# LOC100789844 (Phytocyanin domain-containing protein) in Glycine max

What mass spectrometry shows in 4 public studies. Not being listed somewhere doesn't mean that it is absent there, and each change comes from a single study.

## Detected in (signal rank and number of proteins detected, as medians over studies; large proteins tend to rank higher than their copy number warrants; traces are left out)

root: #270 of 5500 (1 study)
radicle: #450 of 3100 (1 study)
leaf: #690 of 4500 (2 studies, 150 to 1200)

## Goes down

50 mM CaCl2 vs water — radicles of germinating soybean seeds — 3.1-fold (n=3)